## SAOUHSC_02154 – ABC transporter, ATP-binding protein, putative in Staphylococcus aureus [Q2FWW7]

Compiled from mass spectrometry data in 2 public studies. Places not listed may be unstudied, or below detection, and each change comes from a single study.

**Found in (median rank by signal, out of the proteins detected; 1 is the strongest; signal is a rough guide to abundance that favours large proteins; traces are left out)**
• cultured cells: no. 1000 of 1600 (1 study)

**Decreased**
• monensin-resistant mutant 2 vs susceptible parent strain [Staphylococcus aureus USA300 JE2 strains grown in Mueller-Hinton broth]: 2-fold (n=2)
• monensin-resistant mutant 3 vs susceptible parent strain [Staphylococcus aureus USA300 JE2 strains grown in Mueller-Hinton broth]: 2.3-fold (n=2)
• monensin-resistant mutant 4 vs susceptible parent strain [Staphylococcus aureus USA300 JE2 strains grown in Mueller-Hinton broth]: 1.9-fold (n=2)
• 3.13 µM I16 vs DMSO, stationary phase [Staphylococcus aureus NCTC 8325 cultures in stationary growth phase]: 3.5-fold (n=3)